Putative protein JayE (jayE), Escherichia coli

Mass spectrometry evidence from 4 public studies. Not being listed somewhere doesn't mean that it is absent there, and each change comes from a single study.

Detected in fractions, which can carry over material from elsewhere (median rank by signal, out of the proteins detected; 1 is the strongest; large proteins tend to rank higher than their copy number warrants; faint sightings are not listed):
  cultured cells, 50S ribosomal particles  no. 76 of 860 (1 study)
  cultured cells, ribosomes  no. 73 of 660 (1 study)
  cultured cells, 40S particles  no. 120 of 1000 (1 study)
  cultured cells, protein aggregates  no. 350 of 2400 (1 study)

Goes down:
  Escherichia coli W3110 Δrha cells carrying a rhamnose-inducible expression vector, grown in LB | periplasmic hGH production (DsbA signal peptide) vs empty vector | quantified only in empty vector (n=3)
  Escherichia coli W3110 Δrha cells carrying a rhamnose-inducible expression vector, grown in LB | periplasmic hGH production (Hbp signal peptide) vs empty vector | quantified only in empty vector (n=3)
  Escherichia coli W3110 Δrha cells carrying a rhamnose-inducible expression vector, grown in LB | periplasmic hGH production (OmpA signal peptide) vs empty vector | quantified only in empty vector (n=3)
  Escherichia coli W3110 Δrha cells carrying a rhamnose-inducible expression vector, grown in LB | periplasmic hGH production (PhoA signal peptide) vs empty vector | quantified only in empty vector (n=3)
  20S particles from sucrose gradients of Escherichia coli K-12 cells vs 30S ribosomal particles from sucrose gradients of Escherichia coli K-12 cells | 20S particles vs 30S particles, both in rneΔMTS strain | 3x (n=3)